## V5GZP6 putative secreted papa repeat protein, partial in Ixodes ricinus

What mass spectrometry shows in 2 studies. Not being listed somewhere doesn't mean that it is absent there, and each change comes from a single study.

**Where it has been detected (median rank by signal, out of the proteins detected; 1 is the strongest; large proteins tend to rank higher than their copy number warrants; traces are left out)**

- midgut	rank 190 of 620 (2 studies, 37 to 340)

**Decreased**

- 3 days of feeding vs unfed [midgut of adult female Ixodes ricinus ticks]: quantified only in Unfed (n=3)
- 5 days of feeding vs unfed [midgut of adult female Ixodes ricinus ticks]: quantified only in Unfed (n=3)